Title: Bacteroides thetaiotaomicron Lipocalin-like domain-containing protein (BT_4202)

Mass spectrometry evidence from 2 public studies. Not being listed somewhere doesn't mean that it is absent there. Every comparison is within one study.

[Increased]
• mucin vs glucose as sole carbon source, in Bacteroides thetaiotaomicron VPI-5482 cultures in minimal medium: quantified only in Mucin (n=3)
• soy protein vs glucose as sole carbon source, in Bacteroides thetaiotaomicron VPI-5482 cultures in minimal medium: quantified only in Soy protein (n=3)
• rokA (glucokinase) deletion vs wild type, in whole cells of Bacteroides thetaiotaomicron VPI-5482: 6.9× (n=5)